Title: Arabidopsis thaliana At1g68185 (Ubiquitin-like superfamily protein)

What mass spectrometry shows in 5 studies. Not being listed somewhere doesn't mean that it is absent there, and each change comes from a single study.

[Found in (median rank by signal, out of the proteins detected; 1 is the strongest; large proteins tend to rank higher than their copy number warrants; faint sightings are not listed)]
- whole plant [#5600 of 10000 (1 study)]

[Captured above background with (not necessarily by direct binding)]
- transgenic Arabidopsis thaliana seedlings expressing TurboID fusions, grown 16 days on 14N or 15N medium | BIN2-YFP-TurboID vs YFP-YFP-TurboID proximity labeling | 3.9-fold (n=2)
- streptavidin pull-downs from biotin-treated 7-day-old Arabidopsis thaliana seedlings | GBPL3-TurboID-3HA pull-down vs wild-type control pull-down | quantified only in GBPL3 bait (n=2)
- streptavidin pull-downs from 10-day-old Arabidopsis thaliana seedlings | ACINUSΔRSB-TurboID vs TurboID-YFP control | 3.6-fold (n=3)
- streptavidin pull-downs from 10-day-old Arabidopsis thaliana seedlings | PININ-TurboID vs TurboID-YFP control | 7-fold (n=3)
- streptavidin pull-downs from 10-day-old Arabidopsis thaliana seedlings | SR45-TurboID vs TurboID-YFP control | 2.6-fold (n=3)
- streptavidin pull-downs from biotin-treated Arabidopsis thaliana seedlings expressing TurboID fusions | ACINUS ΔRSB-TurboID pull-down vs YFP-TurboID control | 2.6-fold (n=3)